Putative monooxygenase YcnE (ycnE), Bacillus subtilis

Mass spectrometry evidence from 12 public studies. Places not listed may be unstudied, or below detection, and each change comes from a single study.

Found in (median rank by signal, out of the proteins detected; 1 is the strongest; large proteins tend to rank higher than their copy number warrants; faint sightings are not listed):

- spores and germinating cells  no. 120 of 1500 (1 study)
- spores  no. 370 of 1500 (2 studies, 230 to 520)
- cultured cells  no. 510 of 1600 (8 studies, middle half 380 to 700)
- pellicle biofilm  no. 900 of 2500 (1 study)

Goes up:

- Bacillus subtilis PY79 wild-type cells | 3% ethanol (60 min) vs untreated | 1.8× (n=3)
- Bacillus subtilis PY79 cells with clean deletion of rsbRA-rsbS and all other stressosome components | 3% ethanol (60 min) vs untreated, in stressosome deletion strain | 2.9× (n=3)
- Bacillus subtilis PY79 cells with stop codons in rsbRA and rsbS and deletion of other stressosome components | 3% ethanol (60 min) vs untreated, in rsbRA/rsbS stop-codon strain | 3.5× (n=3)
- Bacillus subtilis cultures grown in LB medium at 37 °C | 30 min at 54 °C vs before heat shock, wild type | 2.5× (n=3)